PA1767 – Inactive transglutaminase fused to 7 transmembrane helices in Pseudomonas aeruginosa

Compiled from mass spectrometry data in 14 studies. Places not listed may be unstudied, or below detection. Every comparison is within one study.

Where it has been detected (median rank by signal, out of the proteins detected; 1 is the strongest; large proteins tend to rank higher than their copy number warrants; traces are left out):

• cultured cells (Pseudomonas aeruginosa with Pseudomonas phage WCHPA-P1) [rank 180 of 3400 (1 study)]
• intracellular in epithelial cells (Pseudomonas aeruginosa with Homo sapiens) [rank 640 of 4200 (1 study)]
• cultured cells [rank 600 of 2800 (11 studies, middle half 450 to 760)]
• cultured cells (Pseudomonas aeruginosa with Pseudomonas phage phiKZ) [rank 670 of 3000 (2 studies, 530 to 810)]

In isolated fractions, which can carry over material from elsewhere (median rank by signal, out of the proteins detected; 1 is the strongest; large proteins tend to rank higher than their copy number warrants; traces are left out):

• cultured cells, extracellular vesicles [rank 260 of 1200 (1 study)]

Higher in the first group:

• carbenicillin (4 h) vs untreated 4 h control [Pseudomonas aeruginosa clinical isolate LESB58 grown in cation-adjusted Mueller-Hinton broth]: 2.4-fold (n=4)